== PF3D7_0208600 Ribosome-recycling factor, Plasmodium falciparum ==

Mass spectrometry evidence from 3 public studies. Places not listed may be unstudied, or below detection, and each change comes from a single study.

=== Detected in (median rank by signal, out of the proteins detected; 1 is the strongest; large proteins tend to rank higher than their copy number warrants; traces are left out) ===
  cultured cells | rank 2500 of 3800 (2 studies, 2300 to 2800)
  asexual blood stage (Plasmodium falciparum with Homo sapiens) | rank 3600 of 5900 (1 study)

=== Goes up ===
  Plasmodium falciparum gametocytes in cultured human red blood cells | GD1 knockout vs wild type, day 3 | 1.9× (n=5)
  Plasmodium falciparum gametocytes in cultured human red blood cells | GD1 knockout vs wild type, day 5 | 1.8× (n=5)